Title: ALDH2B4 (aldehyde dehydrogenase (NAD(+))) in Glycine max

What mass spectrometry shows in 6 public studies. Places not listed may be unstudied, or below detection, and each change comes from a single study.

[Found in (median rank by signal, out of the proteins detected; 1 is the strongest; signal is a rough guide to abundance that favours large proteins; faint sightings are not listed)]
• leaf — #400 of 1800 (4 studies, 170 to 490)
• leaf (Glycine max with Tetranychus urticae) — #490 of 840 (1 study)
• seed — #1800 of 3500 (1 study)
• alternative protein food — #2900 of 4300 (1 study)